# CDK4 (Cyclin-dependent kinase 4), Homo sapiens (entries 1 to 217 of 651)

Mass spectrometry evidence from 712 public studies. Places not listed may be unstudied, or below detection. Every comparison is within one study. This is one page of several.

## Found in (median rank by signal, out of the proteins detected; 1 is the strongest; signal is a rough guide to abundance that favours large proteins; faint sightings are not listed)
* MelJuSo cells [#180 of 6700 (1 study)]
* HSMM-C3 cells [#230 of 4100 (1 study)]
* LPS141 cells [#300 of 6600 (1 study)]
* HEK293A cells [#300 of 4400 (1 study)]
* HBEC3-KT cells [#320 of 4600 (1 study)]
* cardiac organoids [#490 of 6600 (1 study)]
* HCC827 cells [#500 of 4500 (2 studies, 340 to 660)]
* JeKo-1 cells [#680 of 5500 (1 study)]
* MFM223 and MDA-MB-231 cells [#810 of 6900 (1 study)]
* SF188 cells [#560 of 2800 (1 study)]
* myotubes [#520 of 2100 (1 study)]
* SaOS-2 cells [#980 of 7000 (1 study)]
* QBI-293 cells [#1100 of 7000 (1 study)]
* temporal lobe [#790 of 3800 (1 study)]
* glioma stem cells [#1100 of 7000 (3 studies, 1000 to 2200)]
* LX-2 cells [#1100 of 7300 (2 studies, 1000 to 1200)]
* Merkel cell carcinoma xenograft tumor (Homo sapiens with Mus musculus) [#1400 of 11000 (1 study)]
* melanoma [#1200 of 7300 (3 studies, 890 to 5000)]
* ECRF24 cells [#790 of 3300 (1 study)]
* Flp-In 293 cells [#1200 of 7700 (1 study)]
* WPMY-1 cells [#800 of 3100 (1 study)]
* HEK293 cells [#1100 of 5900 (48 studies, middle half 900 to 1800)]
* NCI-H660 cells [#1400 of 9500 (1 study)]
* COR-L24 cells [#1400 of 8500 (1 study)]
* SK-N-BE(2)-C cells [#1000 of 4700 (1 study)]
* T-REx-293 cells [#1300 of 7100 (2 studies, 1100 to 1400)]
* occipital cortex [#970 of 3800 (1 study)]
* PNT1A cells [#1200 of 5300 (1 study)]
* neuroblastoma cells [#840 of 2700 (2 studies, 190 to 1500)]
* SK-MEL-147 cells [#1400 of 8000 (1 study)]
* pancreatic stellate cells [#1100 of 4200 (1 study)]
* AC16 cells [#1300 of 6500 (2 studies, 1300 to 1400)]
* MM6 cells [#1300 of 5900 (1 study)]
* BE(2)-C cells [#1200 of 5400 (2 studies, 880 to 1600)]
* HEK293 Flp-In cells [#1600 of 8400 (1 study)]
* HEK293T cells [#1300 of 5300 (46 studies, middle half 960 to 1600)]
* synovial fibroblasts [#1400 of 6000 (1 study)]
* SK-MEL-28 cells [#1800 of 11000 (1 study)]
* imBMEP-A cells [#1100 of 3500 (1 study)]
* HPDE cells [#900 of 2500 (1 study)]
* 1321N1 cells [#1900 of 11000 (1 study)]
* HAP1 cells [#1600 of 7000 (12 studies, middle half 1400 to 1800)]
* OCI-Ly1 cells [#1700 of 7900 (1 study)]
* Mono-Mac-6 cells [#1500 of 6000 (1 study)]
* HMEC-1 cells [#1100 of 3300 (1 study)]
* 293T cells [#1500 of 5400 (2 studies, 1200 to 1700)]
* osteosarcoma cells [#1700 of 7100 (1 study)]
* LS1034 cells [#1800 of 7900 (1 study)]
* Expi293F cells [#1200 of 3400 (1 study)]
* MNT-1 cells [#1500 of 5800 (2 studies, 1500 to 1600)]
* 293T cells (Homo sapiens with Severe acute respiratory syndrome coronavirus 2) [#1700 of 7600 (1 study)]
* prostate tumor orthograft (Homo sapiens with Mus musculus) [#1100 of 3000 (1 study)]
* adrenal gland [#1400 of 4900 (2 studies, 550 to 2300)]
* HFE145 cells [#1000 of 2400 (1 study)]
* GSC456 glioblastoma stem cells [#1700 of 7000 (1 study)]
* hTERT RPE-1 cells [#1800 of 7100 (3 studies, 1600 to 2000)]
* Ewing sarcoma cells [#1800 of 7300 (1 study)]
* tumor pericytes [#1600 of 5600 (1 study)]
* parietal cortex [#1300 of 3700 (1 study)]
* D283 Med cells [#2100 of 9600 (1 study)]
* WaGa cells (Homo sapiens with Merkel cell polyomavirus) [#1400 of 4200 (1 study)]
* NIH:OVCAR-3 cells [#1500 of 4900 (1 study)]
* bone marrow mesenchymal stromal cells [#1600 of 5800 (1 study)]
* LM3 cells [#1600 of 5300 (1 study)]
* myoblasts [#1100 of 2700 (2 studies, 520 to 1700)]
* HEK293T cells (Homo sapiens with Severe acute respiratory syndrome coronavirus 2) [#1600 of 5200 (1 study)]
* Ewing sarcoma xenograft tumors (Homo sapiens with Mus musculus) [#1600 of 5600 (1 study)]
* A1847 cells [#1500 of 4400 (1 study)]
* mammary xenograft tumor (Homo sapiens with Mus musculus) [#2000 of 8100 (1 study)]
* T24 cells [#1700 of 5700 (3 studies, 1100 to 4000)]
* PeTa cells [#1400 of 3700 (1 study)]
* limbal epithelial stem cells [#1500 of 4100 (1 study)]
* ACHN cells [#1400 of 3400 (1 study)]
* MO3.13 cells [#1300 of 3200 (1 study)]
* lentoid bodies [#2300 of 8700 (1 study)]
* Flp-In T-REx 293 cells [#2200 of 8300 (1 study)]
* HK-2 cells (Homo sapiens with Severe acute respiratory syndrome coronavirus 2) [#1600 of 4300 (1 study)]
* MCF7 and T47D cells [#2100 of 7400 (1 study)]
* OVSAHO cells [#1700 of 5000 (1 study)]
* cancer cell lines [#2000 of 6900 (2 studies, 1900 to 2100)]
* C-28/I2 cells [#1500 of 3800 (1 study)]
* A2780 cells [#2100 of 7300 (3 studies, 1900 to 2700)]
* glioblastoma stem cells [#1500 of 3400 (1 study)]
* IMR-90 cells [#2100 of 7500 (1 study)]
* NCI-H1975 cells [#2200 of 7900 (1 study)]
* keratinocytes [#1700 of 4600 (2 studies, 1300 to 2100)]
* Huh1 cells [#1900 of 5900 (2 studies, 1600 to 2300)]
* ES-2 cells [#1700 of 4800 (1 study)]
* cervical squamous cell carcinoma cells [#2000 of 6300 (1 study)]
* RPE1 cells [#1700 of 4600 (3 studies, 1000 to 2400)]
* Huh7 xenograft tumor (Homo sapiens with Mus musculus) [#1700 of 4400 (1 study)]
* BLM cells [#2300 of 7700 (1 study)]
* HL-60 cells [#1900 of 5400 (3 studies, 1800 to 2300)]
* Ishikawa cells [#1900 of 5400 (2 studies, 1800 to 2000)]
* MKL-1 cells (Homo sapiens with Merkel cell polyomavirus) [#1600 of 3900 (1 study)]
* SK-N-BE(2) cells [#2200 of 6600 (2 studies, 1200 to 3200)]
* ML-2 cells [#2000 of 5800 (1 study)]
* Caki-1 cells [#1600 of 3400 (1 study)]
* U-87 MG cells [#2400 of 7900 (2 studies, 2300 to 2500)]
* BT40 cells [#1800 of 4600 (1 study)]
* mesenchymal stem cells [#2200 of 6300 (3 studies, 2000 to 2700)]
* HMC3 cells [#2500 of 8100 (2 studies, 1200 to 3700)]
* RD cells [#2400 of 7700 (2 studies, 2000 to 2800)]
* appendix [#1200 of 2000 (1 study)]
* EBC-1 cells [#2300 of 7100 (1 study)]
* HCCLM3 cells [#2100 of 5800 (1 study)]
* BJ fibroblasts [#1400 of 2500 (1 study)]
* endothelial cells [#1800 of 4300 (1 study)]
* KM12C cells [#2300 of 6800 (1 study)]
* HFE cells [#1100 of 1700 (1 study)]
* 92-1 cells [#1500 of 2900 (1 study)]
* NB4 cells [#2200 of 6000 (1 study)]
* pancreatic islets [#2300 of 6900 (1 study)]
* astrocytes [#1600 of 3200 (2 studies, 1200 to 1900)]
* bone marrow mesenchymal stem cells [#2100 of 5500 (2 studies, 1300 to 2900)]
* MEG-01 cells [#2400 of 7300 (2 studies, 2300 to 2600)]
* brain [#2000 of 5100 (2 studies, 1900 to 2100)]
* UM-UC-3 cells [#1800 of 4100 (2 studies, 1800 to 1900)]
* Hep3B2.1-7 cells [#2300 of 6600 (1 study)]
* HK-2 cells [#1900 of 4600 (2 studies, 1900 to 2000)]
* PC-3 cells [#2400 of 6900 (7 studies, 2100 to 4500)]
* 1BR3-hTERT cells [#2500 of 7400 (1 study)]
* K029A cells [#2300 of 6600 (1 study)]
* BT-549 cells [#2200 of 5900 (4 studies, 1900 to 3600)]
* urothelial tumoroids [#1800 of 3800 (1 study)]
* EA.hy926 cells [#2600 of 7900 (2 studies, 2000 to 3200)]
* LNCaP cells [#2300 of 6300 (4 studies, 1800 to 3000)]
* stem cell-derived cerebral organoids [#2200 of 5600 (1 study)]
* MCF-7 cells [#2200 of 5600 (24 studies, middle half 2100 to 2800)]
* synovial membrane [#2400 of 7000 (1 study)]
* iPSC-derived astrocytes [#2400 of 6900 (3 studies, 1600 to 3300)]
* A375R cells [#2200 of 5600 (1 study)]
* WM239A cells [#2500 of 7200 (1 study)]
* thoracic aorta [#2500 of 6800 (1 study)]
* Panc 10.05 cells [#2200 of 5500 (1 study)]
* KBM-7 cells [#2600 of 7500 (1 study)]
* SNU-C5 cells (Homo sapiens with Escherichia coli) [#2900 of 9100 (1 study)]
* tonsil [#1400 of 2200 (1 study)]
* TIG-3 cells [#2500 of 6700 (1 study)]
* frontal cortex [#1800 of 3700 (1 study)]
* MRC-5 cells [#2300 of 5900 (1 study)]
* myoblasts (Homo sapiens with Zika virus) [#1800 of 3300 (1 study)]
* exocrine pancreas [#2500 of 6700 (1 study)]
* GAMG cells [#2600 of 7400 (1 study)]
* Caco-2 cells [#2500 of 6800 (3 studies, 1700 to 3900)]
* MDA-MB-468 cells [#2900 of 8800 (2 studies, 2800 to 3000)]
* NT2-D1 cells [#2200 of 4800 (1 study)]
* 22Rv1 cells [#2200 of 5200 (7 studies, 1600 to 3000)]
* liver sinusoidal endothelial cells [#2600 of 6800 (1 study)]
* prostate cancer cells [#2600 of 7100 (3 studies, 1300 to 2800)]
* cultured adipocytes [#2400 of 6000 (1 study)]
* SNU-C5 cells [#2800 of 8000 (1 study)]
* glioblastoma cells [#2600 of 6800 (4 studies, 810 to 4100)]
* UT-7 cells [#2400 of 5900 (1 study)]
* hepatic stellate cells [#2600 of 6400 (1 study)]
* MEL202 R625G-DEG cells [#2800 of 7900 (1 study)]
* Huh7 cells (Homo sapiens with Severe acute respiratory syndrome coronavirus 2) [#2800 of 7600 (1 study)]
* JHOC-5 cells [#2700 of 6900 (2 studies, 2600 to 2700)]
* umbilical vein endothelial cells [#2200 of 4700 (2 studies, 1200 to 3200)]
* induced pluripotent stem cells [#2800 of 7800 (13 studies, middle half 2400 to 4100)]
* EGI-1 cells [#2500 of 5800 (1 study)]
* luminal progenitor cells [#2500 of 5800 (1 study)]
* SK-MEL-239 cells [#2200 of 4700 (1 study)]
* MRC-5 cells (Homo sapiens with Simian adenovirus Y25 with Severe acute respiratory syndrome coronavirus 2) [#2500 of 5900 (1 study)]
* kidney tubular epithelial cells [#3100 of 9200 (1 study)]
* NCI-H1650 cells [#1900 of 3300 (1 study)]
* cancer-associated fibroblasts [#2700 of 6700 (2 studies, 1900 to 3400)]
* IMR-32 cells [#1800 of 3200 (1 study)]
* A549-ACE2 cells [#2400 of 5400 (2 studies, 1100 to 3700)]
* ME-1 cells [#2500 of 5800 (1 study)]
* iPSC-derived endothelial cells [#2700 of 6700 (1 study)]
* SIG-M5 cells [#2500 of 5800 (1 study)]
* microglia [#2800 of 7200 (1 study)]
* DKFZ-BT66 cells [#2500 of 5700 (1 study)]
* Huh7 cells [#2900 of 7600 (7 studies, 1600 to 3700)]
* NB1 cells [#3000 of 8300 (2 studies, 2800 to 3300)]
* fibroblasts [#2500 of 5700 (4 studies, 2000 to 3600)]
* MDA-MB-415 cells [#2100 of 4000 (1 study)]
* podocytes [#1700 of 2700 (2 studies, 1600 to 1800)]
* A549-ACE2 cells (Homo sapiens with Severe acute respiratory syndrome coronavirus 2) [#2500 of 5400 (2 studies, 1200 to 3800)]
* OVCAR-8 cells [#2700 of 6300 (2 studies, 2400 to 3000)]
* ovarian clear cell carcinoma cells [#2700 of 6100 (1 study)]
* HT-1080 cells [#2800 of 6600 (4 studies, 1200 to 4200)]
* Kasumi-1 cells [#2500 of 5200 (2 studies, 2300 to 2700)]
* HMy2.C1R cells [#3000 of 7700 (1 study)]
* osteoblasts [#2900 of 7100 (1 study)]
* differentiated neural progenitor cells [#2700 of 5900 (1 study)]
* iPSC-derived cardiomyocytes [#2800 of 6500 (3 studies, 1600 to 6200)]
* IGROV1 cells [#2500 of 5200 (1 study)]
* BT-474 cells [#3100 of 8000 (2 studies, 2700 to 3500)]
* SD-1 cells [#2600 of 5700 (1 study)]
* breast [#2200 of 4200 (2 studies, 92 to 4400)]
* DLD-1 cells [#3100 of 7800 (4 studies, 2200 to 3700)]
* HFF-1 cells [#2400 of 4700 (4 studies, 1200 to 3500)]
* AML cells [#2800 of 6200 (2 studies, 2000 to 3500)]
* blood outgrowth endothelial cells [#3200 of 8300 (1 study)]
* neural stem cells [#3200 of 8400 (2 studies, 2900 to 3600)]
* diffuse intrinsic pontine glioma cells [#1800 of 2600 (1 study)]
* KYSE-270 cells [#3200 of 8300 (1 study)]
* A549 cells (Homo sapiens with Influenza B virus) [#2600 of 5300 (1 study)]
* pancreatic duct-like organoids [#2500 of 5000 (2 studies, 2200 to 2800)]
* MDA-MB-231 cells [#2700 of 5800 (18 studies, middle half 2300 to 3500)]
* A431 cells [#3200 of 8000 (2 studies, 2300 to 4100)]
* AGS cells [#2900 of 6400 (2 studies, 2500 to 3300)]
* articular chondrocytes [#3100 of 7200 (1 study)]
* SW480 cells [#3100 of 7400 (6 studies, 1700 to 3900)]
* A549 cells (Homo sapiens with Simian adenovirus Y25 with Severe acute respiratory syndrome coronavirus 2) [#2900 of 6400 (1 study)]
* A375 cells [#2800 of 6000 (10 studies, middle half 2200 to 3100)]
* HUVEC [#3100 of 7300 (4 studies, 1700 to 5200)]
* placenta barrier model [#3100 of 7200 (1 study)]
* CHLA-266 cells [#1900 of 2700 (1 study)]
* hematopoietic stem cells [#2200 of 3500 (1 study)]
* BJ-5ta cells [#2900 of 6400 (1 study)]
* NLF cells [#2200 of 3600 (1 study)]
* A673 cells [#2800 of 5900 (2 studies, 2600 to 3100)]
* TEX cells [#3000 of 6800 (1 study)]
* OCI-AML3 cells [#2700 of 5200 (2 studies, 2600 to 2800)]